# C17G10.1, uS12 prolyl 3-hydroxylase, Caenorhabditis elegans

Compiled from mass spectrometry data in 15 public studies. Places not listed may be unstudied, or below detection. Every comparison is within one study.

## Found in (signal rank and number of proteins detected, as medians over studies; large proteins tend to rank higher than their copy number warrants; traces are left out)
- young adult [#2400 of 5200 (2 studies, 2100 to 2700)]
- gonad [#1700 of 2500 (1 study)]
- whole animal [#2800 of 5000 (3 studies, 2500 to 3100)]
- L4 larva [#3000 of 6000 (1 study)]
- whole organism [#3000 of 5200 (2 studies, 2900 to 3000)]
- whole body [#3400 of 5200 (5 studies, 2400 to 3700)]

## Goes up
- single whole adult Caenorhabditis elegans worms; adult day 10 vs adult day 5: quantified only in Day 10 (n=10)
- insoluble fraction of lysate from non-synchronized hsp-17 deletion Caenorhabditis elegans heated at 37 °C; added Hsp16.2 vs no added chaperone: 3.8x (n=4)
- whole adult Caenorhabditis elegans worms fed E. coli HT115; ncl-1 RNAi vs control RNAi at adult day 6: 1.5x (n=5)
- whole adult Caenorhabditis elegans worms fed E. coli HT115; ncl-1 RNAi vs control RNAi at adult day 12: 1.6x (n=5)